Rhodotorula toruloides Peripilin-like protein (RHTO_05627)

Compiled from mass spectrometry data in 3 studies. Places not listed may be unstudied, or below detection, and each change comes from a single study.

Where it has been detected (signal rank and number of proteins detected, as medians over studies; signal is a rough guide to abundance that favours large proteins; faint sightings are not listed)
• cultured cells	#400 of 2400 (2 studies, 150 to 650)

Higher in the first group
• 168 h late stationary phase vs 48 h exponential phase, in Rhodotorula toruloides cells grown on xylose in batch bioreactors: 1.5× (n=3)
• adapted strain with 20 mmol/L H2O2 (171 h) vs parental strain without H2O2 (168 h), both in late stationary phase, in Rhodotorula toruloides cells grown on xylose in batch bioreactors: 2.3× (n=3)
• nitrogen-limited phase vs exponential phase, on xylose, in Rhodotorula toruloides CCT 7815 cells grown in batch bioreactors in chemically defined mineral medium: 24× (n=2)